SAOUHSC_00850 (NIF system FeS cluster assembly NifU N-terminal domain-containing protein), Staphylococcus aureus

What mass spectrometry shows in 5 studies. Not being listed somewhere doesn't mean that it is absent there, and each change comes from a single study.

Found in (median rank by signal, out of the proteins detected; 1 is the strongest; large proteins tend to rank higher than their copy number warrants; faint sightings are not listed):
* cultured cells  no. 540 of 1600 (4 studies, 480 to 710)

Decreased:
* ciprofloxacin-resistant Staphylococcus aureus (strain NCTC 8325 background); A549 cell infection environment vs TSB medium: 3.3-fold (n=3)
* ciprofloxacin-sensitive Staphylococcus aureus (strain NCTC 8325 background); A549 cell infection environment vs TSB medium: 3-fold (n=3)
* Staphylococcus aureus USA300 JE2 strains grown in Mueller-Hinton broth; monensin-resistant mutant 4 vs susceptible parent strain: 1.5-fold (n=2)